== Threonine synthase-like 1 (THNSL1), Sus scrofa ==

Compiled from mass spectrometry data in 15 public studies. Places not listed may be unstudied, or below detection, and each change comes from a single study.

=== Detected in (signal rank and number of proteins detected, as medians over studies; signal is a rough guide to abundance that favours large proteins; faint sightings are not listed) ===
• left atrium; no. 480 of 5200 (1 study)
• right atrium; no. 490 of 5200 (1 study)
• right ventricle; no. 600 of 5000 (1 study)
• left ventricle; no. 700 of 5000 (1 study)
• sperm; no. 610 of 1700 (1 study)
• pituitary gland; no. 1300 of 6400 (1 study)
• liver; no. 1000 of 3700 (2 studies, 770 to 1300)
• sperm; no. 870 of 1800 (1 study)
• caudate nucleus; no. 1600 of 5100 (1 study)
• heart; no. 1200 of 2400 (1 study)
• cerebral cortex; no. 1800 of 4600 (1 study)
• granulosa cells; no. 1600 of 3100 (1 study)
• pancreas; no. 2700 of 6500 (2 studies, 1500 to 3900)
• heart left ventricle; no. 2000 of 3500 (1 study)
• anterior pituitary cells; no. 2700 of 6400 (1 study)
• longissimus dorsi muscle; no. 3400 of 5100 (1 study)
• pancreatic ductal organoids; no. 4500 of 8300 (1 study)